== Homo sapiens IFNGR2, Interferon gamma receptor 2 [P38484] ==

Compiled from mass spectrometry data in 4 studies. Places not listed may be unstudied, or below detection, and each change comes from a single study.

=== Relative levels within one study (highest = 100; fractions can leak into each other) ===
• fractions of MDA-MB-231 cells: small extracellular vesicles 100, blebbisomes 49, large extracellular vesicles 46, motile vesicles 31

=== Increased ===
• MYLIP knockdown vs non-targeting control [lysosomes isolated by Lyso-IP from human K562 CRISPRi cells (total lysosomal extract)]: 1.4× (n=3)
• ATP6V1E1 knockdown vs non-targeting control [lysosomes isolated by Lyso-IP from human K562 CRISPRi cells (total lysosomal extract)]: 3.3× (n=3)
• tRNALeu(TAA) transfection vs no tRNA, both with 100 nM camptothecin [human TOV-112D ovarian cancer cells treated with transfection reagent]: 1.7× (n=3)

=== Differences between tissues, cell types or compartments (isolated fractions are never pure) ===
• MoVes vs small EVs [extracellular vesicles from human MDA-MB-231 breast cancer cells]: 3.1× lower (n=3)

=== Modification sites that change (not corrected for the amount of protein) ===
• S324 phosphorylation (P38484): copanlisib (24 h) vs vehicle control (24 h) [human pancreatic ductal adenocarcinoma cells]: 2.1× higher (n=3)
• S324 phosphorylation (P38484): copanlisib plus subasumstat (24 h) vs vehicle control (24 h) [human pancreatic ductal adenocarcinoma cells]: 2× higher (n=3)